== Chaetomium thermophilum tRNA ligase (CTHT_0034810) ==

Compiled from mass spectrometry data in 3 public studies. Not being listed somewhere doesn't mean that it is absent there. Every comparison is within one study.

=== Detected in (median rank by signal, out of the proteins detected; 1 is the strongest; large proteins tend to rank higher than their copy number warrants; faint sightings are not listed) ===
  mycelium; #240 of 3700 (1 study)
  cultured cells; #420 of 5000 (1 study)

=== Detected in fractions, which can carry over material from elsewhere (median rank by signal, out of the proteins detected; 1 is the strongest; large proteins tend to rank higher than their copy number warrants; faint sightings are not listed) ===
  cultured cells, high-molecular-weight SEC fractions; #690 of 3000 (1 study)